## Platelet-derived growth factor receptor alpha (PDGFRA) in Equus caballus

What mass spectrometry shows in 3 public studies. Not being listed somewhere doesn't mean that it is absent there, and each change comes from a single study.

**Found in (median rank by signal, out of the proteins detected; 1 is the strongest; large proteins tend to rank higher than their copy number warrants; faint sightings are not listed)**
myofibroblasts — #1300 of 3200 (1 study)
superficial digital flexor tendon — #2600 of 4600 (1 study)
right atrium — #3100 of 4800 (1 study)
right ventricle — #3100 of 4600 (1 study)